LOC_Os12g10740 (non-specific serine/threonine protein kinase), Oryza sativa

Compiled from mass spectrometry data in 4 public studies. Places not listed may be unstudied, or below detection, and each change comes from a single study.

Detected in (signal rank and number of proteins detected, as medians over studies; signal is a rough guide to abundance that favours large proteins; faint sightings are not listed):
• leaf (Oryza sativa with Magnaporthe oryzae) [no. 530 of 2300 (1 study)]
• leaf [no. 1300 of 4500 (2 studies, 970 to 1500)]
• shoot [no. 1800 of 4300 (1 study)]
• shoot (Oryza sativa with Rhizoctonia solani) [no. 2000 of 4300 (1 study)]

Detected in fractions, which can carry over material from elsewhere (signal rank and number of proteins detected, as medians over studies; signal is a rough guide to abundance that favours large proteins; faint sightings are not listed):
• shoot, extracellular vesicles [no. 93 of 3900 (1 study)]
• leaf, plasma membrane [no. 89 of 2000 (1 study)]
• shoot, extracellular vesicles (Oryza sativa with Rhizoctonia solani) [no. 120 of 3300 (1 study)]
• etiolated seedling, plasma membrane [no. 84 of 1500 (1 study)]